Title: Sus scrofa ubiquinone biosynthesis O-methyltransferase, mitochondrial isoform X2 (XP_020945963.1)

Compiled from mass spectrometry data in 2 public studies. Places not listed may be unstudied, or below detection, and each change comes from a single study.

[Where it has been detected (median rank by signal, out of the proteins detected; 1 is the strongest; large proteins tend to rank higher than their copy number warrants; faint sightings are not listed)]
- heart [rank 530 of 1300 (2 studies, 420 to 640)]
- skeletal muscle (thigh) [rank 810 of 1700 (1 study)]
- skeletal muscle (upper arm) [rank 790 of 1600 (1 study)]
- skeletal muscle [rank 1400 of 2100 (1 study)]